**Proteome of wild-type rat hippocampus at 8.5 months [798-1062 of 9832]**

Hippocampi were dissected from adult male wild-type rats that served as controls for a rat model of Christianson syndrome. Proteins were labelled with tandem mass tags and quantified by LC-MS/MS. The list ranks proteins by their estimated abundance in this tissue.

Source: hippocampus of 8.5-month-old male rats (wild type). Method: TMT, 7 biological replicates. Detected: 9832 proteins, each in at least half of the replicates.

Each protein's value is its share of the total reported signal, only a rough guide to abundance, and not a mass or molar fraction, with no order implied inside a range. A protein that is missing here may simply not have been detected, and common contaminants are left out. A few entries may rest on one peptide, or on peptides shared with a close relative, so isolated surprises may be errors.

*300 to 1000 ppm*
gene name,name
Gmps,GMP synthase [glutamine-hydrolyzing]
Psmd3,

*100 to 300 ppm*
• 6430548M08Rikl
• Abca8a
• Abce1
• Abi1
• Ablim2
• Acadl
• Acadvl
• Acat2
• Acsf2
• Adam23
• Adk
• Agap3
• Ahcyl1
• Ak5
• Akap12
• Akap5
• Aldh1b1
• Aldh4a1
• Alg2
• Anlnl1
• Anxa11
• Anxa3
• Anxa7
• Appl1
• Arcn1
• Arhgap32
• Arhgap39
• Arhgap5
• Arl8b
• Atad3a
• Atg2b
• Atp5pf
• Bcap31
• Bcat1
• Blmh
• Brsk1
• Cacna1a
• Cacna1e
• Cacnb1
• Cacng8
• Cacybp
• Cadm3
• Camk2g
• Camkk2
• Cars1
• Cbr1
• Ccdc88a
• Cdc37
• Chgb
• Cisd1
• Clasp1
• Cmas
• Cnrip1
• Cntn2
• Copb1
• Cops2
• Cops3
• Cpm
• Crat
• Cryl1
• Ctbp1
• Ctnnd1
• Cul1
• Cul4a
• Daam1
• Dars1
• Dbi
• Ddah1
• Ddx17
• Dgkh
• Dip2b
• Dnaja1
• Dnaja2
• Dnaja4
• Dnajc5
• Dpp10
• Dync1i1
• Dync1li2
• Dynll1
• Ehd1
• Eif3c
• Eif4b
• Eif4g2
• Eif4h
• Eif5a2
• Elp1
• Ensa
• Epm2aip1
• Epn2
• Etfb
• Etl4
• Exoc2
• Exoc5
• Exoc8
• Fabp5
• Fabp7
• Fahd2a
• Farsb
• Flna
• Flot1
• Fmnl2
• Gabbr1
• Gabra1
• Gak
• Gart
• Gdap1
• Glg1
• Gmds
• Gnaz
• Gng3
• Gpc1
• Gps1
• Gsn
• H3-3b
• Hadh
• Hars1
• Hbb-b1
• Hcn1
• Hepacam
• Hgs
• Hibch
• Hmgb1
• Hnrnpa3
• Homer3
• Hpcal4
• Hspa1a
• Ilf3
• Ipo7
• Iqsec2
• Iqsec3
• Itgav
• Kars1
• Kif5b
• Klc1
• Lmnb2
• Map1lc3a
• Mapre2
• Marcks
• Mark3
• Mars1
• Mfn2
• Micu1
• Mif
• Mt-co2
• Myl6
• Ndufa13
• Ndufa2
• Ndufa5
• Ndufa7
• Ndufa8
• Ndufs4
• Ndufv2
• Necap1
• Nedd4l
• Nisch
• Nmt1
• Nomo1
• Nos1
• Npm1
• Nptxr
• Nrgn
• Nsfl1c
• Nt5e
• Oat
• Oga
• Olfm1
• Osbp
• Osbpl1a
• Pa2g4
• Padi2
• Pafah1b2
• Paics
• Pcca
• Pck2
• Pdia4
• Pdia6
• Pdk1
• Pdk3
• Pdpk1
• Pfas
• Pgm2l1
• Pgrmc1
• Plaa
• Plxnb1
• Ppa1
• Ppfia2
• Ppp2r5d
• Prex1
• Prkcsh
• Prps1l3
• Prxl2a
• Psip1
• Psma3
• Psma4
• Psmc4
• Psmc5
• Psmd6
• Ptges3
• Ptpa
• Pvalb
• Rab11b
• Rab1b
• Rab3gap1
• Ran
• Rapgef4
• Rdx
• Rhob
• Rhog
• Rnf14
• Rogdi
• Rpl13
• Rpl18a
• Rpl23al1
• Rpl24
• Rpl5
• Rpl7a
• Rpl8
• Rplp0
• Rps11
• Rps19l2
• Rps6
• Sacm1l
• Safb
• Sec22b
• Sec23a
• Sf3b3
• Sh3gl1
• Sh3gl3
• Sik3
• Sirpa
• Slc15a2
• Slc27a1
• Smarcc2
• Sncg
• Snph
• Snx2
• Sorbs2
• Spag9
• Ssb
• Stxbp5
• Stxbp5l
• Synpo
• Syt7
• Tanc2
• Taok1
• Tceal5
• Tecpr1
• Tenm4
• Tjp2
• Tnpo2
• Tom1l2
• Tomm34
• Twf2
• Txnrd1
• Uba6
• Ube2v1
• Usp47
• Vps26b
• Vps53
• Wdr37
• Wdr44
• Wipf3
• Zzef1